Title: Catenin alpha-1 (Ctnna1) in Cricetulus griseus

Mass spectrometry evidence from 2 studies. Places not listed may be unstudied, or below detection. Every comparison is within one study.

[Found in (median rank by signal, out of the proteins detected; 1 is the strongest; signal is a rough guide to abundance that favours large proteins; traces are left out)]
- CHO-K1 cells	no. 2300 of 5000 (2 studies, 1800 to 2800)
- CHO-K1GS cells	no. 3200 of 4700 (1 study)

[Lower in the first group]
- stationary phase (168 h) vs exponential growth phase (96 h) — non-antibody-producing CHO-K1GS cells grown in shake-flask culture — quantified only in Exponential (n=4)